Homo sapiens MIXL1 (Homeobox protein MIXL1) [Q9H2W2]

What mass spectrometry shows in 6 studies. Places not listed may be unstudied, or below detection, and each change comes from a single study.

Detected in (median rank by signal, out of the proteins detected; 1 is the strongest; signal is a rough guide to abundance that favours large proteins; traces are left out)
Huh7 cells (Homo sapiens with Poliovirus)	rank 920 of 1800 (1 study)
Huh7 cells (Homo sapiens with Dengue virus)	rank 1000 of 1800 (1 study)
Huh7 cells (Homo sapiens with Zika virus)	rank 1100 of 1800 (1 study)
iPSC-derived cardiomyocytes	rank 6600 of 11000 (1 study)

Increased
human HepG2 hepatoma cells | acetaminophen plus interleukin-6 vs interleukin-6 alone | 4.8x (n=3)
human HepG2 hepatoma cells | acetaminophen vs DMSO vehicle | 6.2x (n=3)
human HepG2 cells | PRMT6 knockout vs wild type | 1.6x (n=3)
human Ff-I01 iPSCs differentiated into hepatocyte-like cells in 2D culture | day 4 of differentiation vs day 0 iPSCs | 10x (n=2)
human Ff-I01 iPSCs differentiated into hepatocyte-like cells in 2D culture | day 13 of differentiation vs day 0 iPSCs | 4.7x (n=3)
human Ff-I01 iPSCs differentiated into hepatocyte-like cells in 2D culture | day 21 of differentiation vs day 0 iPSCs | 4.4x (n=3)

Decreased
human VL-17A cells (HepG2 derivative overexpressing alcohol dehydrogenase and CYP2E1) | 100 mM ethanol for 48 h vs untreated | 2.2x (n=5)